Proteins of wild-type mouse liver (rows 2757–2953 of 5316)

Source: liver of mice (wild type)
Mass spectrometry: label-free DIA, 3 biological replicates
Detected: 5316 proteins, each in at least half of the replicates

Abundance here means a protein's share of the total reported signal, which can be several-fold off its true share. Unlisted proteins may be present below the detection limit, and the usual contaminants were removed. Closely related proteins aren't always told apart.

Cds2, Phosphatidate cytidylyltransferase 2; 36 ppm
Mtor, Serine/threonine-protein kinase mTOR; 36 ppm
Aak1, AP2-associated protein kinase 1; 36 ppm
Mtpap, Poly(A) RNA polymerase, mitochondrial; 36 ppm
Dhx36, ATP-dependent DNA/RNA helicase DHX36; 36 ppm
Gtf2i, General transcription factor II-I; 36 ppm
Mtmr14, Phosphatidylinositol-3,5-bisphosphate 3-phosphatase MTMR14; 36 ppm
Chmp2a, Charged multivesicular body protein 2a; 36 ppm
Ptprf, Receptor-type tyrosine-protein phosphatase F; 35 ppm
Nid1, Nidogen-1; 35 ppm
Tns3, Tensin-3; 35 ppm
Hdgf, Hepatoma-derived growth factor; 35 ppm
Akr1b8, Aldose reductase-related protein 2; 35 ppm
Cyp4a12b, Cytochrome P450 4A12B; 35 ppm
Ankrd28, Serine/threonine-protein phosphatase 6 regulatory ankyrin repeat subunit A; 35 ppm
Mtrex, Exosome RNA helicase MTR4; 35 ppm
Hip1r, Huntingtin-interacting protein 1-related protein; 35 ppm
Hcfc1, Host cell factor 1; 35 ppm
Mcl1, Induced myeloid leukemia cell differentiation protein Mcl-1 homolog; 35 ppm
Tm9sf1, Transmembrane 9 superfamily member 1; 35 ppm
Ears2, Nondiscriminating glutamyl-tRNA synthetase EARS2, mitochondrial; 35 ppm
Hmgb3, High mobility group protein B3; 35 ppm
Alg5, Dolichyl-phosphate beta-glucosyltransferase; 35 ppm
Pde12, 2',5'-phosphodiesterase 12; 35 ppm
Pigk, GPI-anchor transamidase; 35 ppm
Znf638, Zinc finger protein 638; 35 ppm
Lyar, Cell growth-regulating nucleolar protein; 35 ppm
Cpn2, Carboxypeptidase N subunit 2; 35 ppm
Dhrsx, Polyprenol dehydrogenase; 35 ppm
Elp2, Elongator complex protein 2; 35 ppm
Edc4, Enhancer of mRNA-decapping protein 4; 35 ppm
Smc1a, Structural maintenance of chromosomes protein 1A; 35 ppm
Banf1, Barrier-to-autointegration factor; 35 ppm
Eps15, Epidermal growth factor receptor substrate 15; 35 ppm
Ccdc22, Coiled-coil domain-containing protein 22; 35 ppm
Wdr26, WD repeat-containing protein 26; 35 ppm
Kif13a, Kinesin-like protein KIF13A; 35 ppm
Dnajc10, DnaJ homolog subfamily C member 10; 35 ppm
Mtmr10, Myotubularin-related protein 10; 35 ppm
Mob4, MOB-like protein phocein; 35 ppm
Stx5, Syntaxin-5; 35 ppm
Oard1, ADP-ribose glycohydrolase OARD1; 35 ppm
Btd, Biotinidase; 35 ppm
Dnajc1, DnaJ homolog subfamily C member 1; 34 ppm
Tor1a, Torsin-1A; 34 ppm
Uap1, UDP-N-acetylhexosamine pyrophosphorylase; 34 ppm
Usp24, Ubiquitin carboxyl-terminal hydrolase 24; 34 ppm
Zzef1, Zinc finger ZZ-type and EF-hand domain-containing protein 1; 34 ppm
Crbn, Protein cereblon; 34 ppm
Prkdc, DNA-dependent protein kinase catalytic subunit; 34 ppm
Il1rap, Interleukin-1 receptor accessory protein; 34 ppm
Sh3bgrl2, SH3 domain-binding glutamic acid-rich-like protein 2; 34 ppm
Arhgef12, Rho guanine nucleotide exchange factor 12; 34 ppm
Mtss1, Protein MTSS 1; 34 ppm
Col4a2, Collagen alpha-2(IV) chain; 34 ppm
Pisd, Phosphatidylserine decarboxylase proenzyme, mitochondrial; 34 ppm
Ubac1, Ubiquitin-associated domain-containing protein 1; 34 ppm
Emilin1, EMILIN-1; 34 ppm
Srrm2, Serine/arginine repetitive matrix protein 2; 34 ppm
Fbxo6, F-box only protein 6; 34 ppm
Wfs1, Wolframin; 34 ppm
Trabd, TraB domain-containing protein; 34 ppm
Zfand1, AN1-type zinc finger protein 1; 34 ppm
Ero1b, ERO1-like protein beta; 34 ppm
Ciao3, Cytosolic iron-sulfur assembly component 3; 34 ppm
Lpin2, Phosphatidate phosphatase LPIN2; 34 ppm
Afdn, Afadin; 34 ppm
Ago2, Protein argonaute-2; 34 ppm
Cyb5r1, NADH-cytochrome b5 reductase 1; 34 ppm
Nr3c1, Glucocorticoid receptor; 34 ppm
Snf8, Vacuolar-sorting protein SNF8; 34 ppm
Mcur1, Mitochondrial calcium uniporter regulator 1; 34 ppm
Pank2, Pantothenate kinase 2, mitochondrial; 34 ppm
Ank1, Ankyrin-1; 34 ppm
Larp7, La-related protein 7; 34 ppm
Pkn2, Serine/threonine-protein kinase N2; 34 ppm
Dek, Protein DEK; 34 ppm
B3gat3, Galactosylgalactosylxylosylprotein 3-beta-glucuronosyltransferase 3; 34 ppm
Diaph2, Protein diaphanous homolog 2; 34 ppm
Colec12, Collectin-12; 34 ppm
Ndufaf3, NADH dehydrogenase [ubiquinone] 1 alpha subcomplex assembly factor 3; 34 ppm
Ldlrap1, Low density lipoprotein receptor adapter protein 1; 34 ppm
Itpr1, Inositol 1,4,5-trisphosphate-gated calcium channel ITPR1; 34 ppm
Ccz1, Vacuolar fusion protein CCZ1 homolog; 33 ppm
Smc3, Structural maintenance of chromosomes protein 3; 33 ppm
C2cd2l, Phospholipid transfer protein C2CD2L; 33 ppm
Lyn, Tyrosine-protein kinase Lyn; 33 ppm
Steap3, Metalloreductase STEAP3; 33 ppm
Tmem176b, Transmembrane protein 176B; 33 ppm
Sult1c2, Sulfotransferase 1C2; 33 ppm
Commd9, COMM domain-containing protein 9; 33 ppm
Rpl19, Large ribosomal subunit protein eL19; 33 ppm
Uba6, Ubiquitin-like modifier-activating enzyme 6; 33 ppm
Sdr42e1, Short-chain dehydrogenase/reductase family 42E member 1; 33 ppm
Cwc15, Spliceosome-associated protein CWC15 homolog; 33 ppm
Znf330, Zinc finger protein 330; 33 ppm
Arih1, E3 ubiquitin-protein ligase ARIH1; 33 ppm
Nol11, Nucleolar protein 11; 33 ppm
Rbm17, Splicing factor 45; 33 ppm
Tpm2, Tropomyosin beta chain; 33 ppm
Mtch1, Mitochondrial carrier homolog 1; 33 ppm
Ddx46, Probable ATP-dependent RNA helicase DDX46; 33 ppm
Gtpbp1, GTP-binding protein 1; 33 ppm
Srbd1, S1 RNA-binding domain-containing protein 1; 33 ppm
S100a9, Protein S100-A9; 33 ppm
Cnot1, CCR4-NOT transcription complex subunit 1; 33 ppm
Pdzd8, PDZ domain-containing protein 8; 33 ppm
Nudt8, Mitochondrial coenzyme A diphosphatase NUDT8; 33 ppm
Prkaca, cAMP-dependent protein kinase catalytic subunit alpha; 33 ppm
Ilvbl, 2-hydroxyacyl-CoA lyase 2; 33 ppm
Dpm3, Dolichol-phosphate mannosyltransferase subunit 3; 33 ppm
Tgtp2/Tgtp1, T-cell-specific guanine nucleotide triphosphate-binding protein 2; 33 ppm
Pum1, Pumilio homolog 1; 33 ppm
Cog2, Conserved oligomeric Golgi complex subunit 2; 33 ppm
Noct, Nocturnin; 33 ppm, detected in 2 of 3
Ndrg1, Protein NDRG1; 33 ppm
Pard3, Partitioning defective 3 homolog; 33 ppm
Foxred1, FAD-dependent oxidoreductase domain-containing protein 1; 33 ppm
Qrsl1, Glutamyl-tRNA(Gln) amidotransferase subunit A, mitochondrial; 33 ppm
Trappc4, Trafficking protein particle complex subunit 4; 33 ppm
Myh14, Myosin-14; 33 ppm
Fcsk, L-fucose kinase; 33 ppm
Spryd4, SPRY domain-containing protein 4; 33 ppm
Abhd16a, Phosphatidylserine lipase ABHD16A; 33 ppm
Lztfl1, Leucine zipper transcription factor-like protein 1; 33 ppm
Tex10, Testis-expressed protein 10; 33 ppm
Nmnat3, Nicotinamide/nicotinic acid mononucleotide adenylyltransferase 3; 33 ppm
Ubap2l, Ubiquitin-associated protein 2-like; 33 ppm
Itsn2, Intersectin-2; 33 ppm
Paxx, Protein PAXX; 33 ppm
Hgsnat, Heparan-alpha-glucosaminide N-acetyltransferase; 33 ppm
Cyfip2, Cytoplasmic FMR1-interacting protein 2; 32 ppm
Nt5c2, Cytosolic purine 5'-nucleotidase; 32 ppm
Clic1, Chloride intracellular channel protein 1; 32 ppm
Stam, Signal transducing adapter molecule 1; 32 ppm
Paip1, Polyadenylate-binding protein-interacting protein 1; 32 ppm
Lbr, Delta(14)-sterol reductase LBR; 32 ppm
Trip12, E3 ubiquitin-protein ligase TRIP12; 32 ppm
Coa3, Cytochrome c oxidase assembly factor 3 homolog, mitochondrial; 32 ppm
Zbp1, Z-DNA-binding protein 1; 32 ppm
Tm9sf3, Transmembrane 9 superfamily member 3; 32 ppm
Larp4b, La-related protein 4B; 32 ppm
Xrcc6, X-ray repair cross-complementing protein 6; 32 ppm
Oxr1, Oxidation resistance protein 1; 32 ppm
Coq8b, Atypical kinase COQ8B, mitochondrial; 32 ppm
Hnf4a, Hepatocyte nuclear factor 4-alpha; 32 ppm
Arfgef2, Brefeldin A-inhibited guanine nucleotide-exchange protein 2; 32 ppm
Arrb1, Beta-arrestin-1; 32 ppm
Elp3, Elongator complex protein 3; 32 ppm
Stx18, Syntaxin-18; 32 ppm
Rufy1, RUN and FYVE domain-containing protein 1; 32 ppm
Eif4g3, Eukaryotic translation initiation factor 4 gamma 3; 32 ppm
Cox15, Heme A synthase COX15; 32 ppm
Pld4, 5'-3' exonuclease PLD4; 32 ppm
Nop2, 28S rRNA (cytosine-C(5))-methyltransferase; 32 ppm
Xrn2, 5'-3' exoribonuclease 2; 32 ppm
Ighm, Immunoglobulin heavy constant mu; 32 ppm
Snrpf, Small nuclear ribonucleoprotein F; 32 ppm
Utp18, U3 small nucleolar RNA-associated protein 18 homolog; 32 ppm
Ppp1r12a, Protein phosphatase 1 regulatory subunit 12A; 32 ppm
Serpinb6, Serpin B6; 32 ppm
Mapk3, Mitogen-activated protein kinase 3; 32 ppm
Mycbp, c-Myc-binding protein; 32 ppm
Fdx2, Ferredoxin-2, mitochondrial; 32 ppm
Exosc5, Exosome complex component RRP46; 32 ppm
Unc45a, Protein unc-45 homolog A; 32 ppm
Polr1a, DNA-directed RNA polymerase I subunit RPA1; 32 ppm
Naa25, N-alpha-acetyltransferase 25, NatB auxiliary subunit; 32 ppm
Uqcc2, Ubiquinol-cytochrome c reductase complex assembly factor 2; 32 ppm
Pi4k2a, Phosphatidylinositol 4-kinase type 2-alpha; 32 ppm
Cab39l, Calcium-binding protein 39-like; 32 ppm
Nup107, Nuclear pore complex protein Nup107; 32 ppm
Map1s, Microtubule-associated protein 1S; 32 ppm
Dysf, Dysferlin; 32 ppm
Dhx30, ATP-dependent RNA helicase DHX30; 32 ppm
Bag1, BAG family molecular chaperone regulator 1; 32 ppm
Rpl34, Large ribosomal subunit protein eL34; 32 ppm
Sars2, Serine--tRNA ligase, mitochondrial; 32 ppm
Tpd52, Tumor protein D52; 32 ppm
Mettl2, tRNA N(3)-cytidine methyltransferase METTL2; 32 ppm
Sort1, Sortilin; 31 ppm
Tex2, Testis-expressed protein 2; 31 ppm
Ldlr, Low-density lipoprotein receptor; 31 ppm
Adamts18, A disintegrin and metalloproteinase with thrombospondin motifs 18; 31 ppm
Dennd5b, DENN domain-containing protein 5B; 31 ppm
Cdk2ap1/Cdk2ap2, Cyclin-dependent kinase 2-associated protein 1; 31 ppm
Ctu2, Cytoplasmic tRNA 2-thiolation protein 2; 31 ppm
U2surp, U2 snRNP-associated SURP motif-containing protein; 31 ppm
Klc1, Kinesin light chain 1; 31 ppm
Dnajb1, DnaJ homolog subfamily B member 1; 31 ppm
Pgam5, Serine/threonine-protein phosphatase PGAM5, mitochondrial; 31 ppm
Trappc12, Trafficking protein particle complex subunit 12; 31 ppm
Spta1, Spectrin alpha chain, erythrocytic 1; 31 ppm
Zfpl1, Zinc finger protein-like 1; 31 ppm
Zfr, Zinc finger RNA-binding protein; 31 ppm
Dync1li2, Cytoplasmic dynein 1 light intermediate chain 2; 31 ppm
Itfg2, KICSTOR complex protein ITFG2; 31 ppm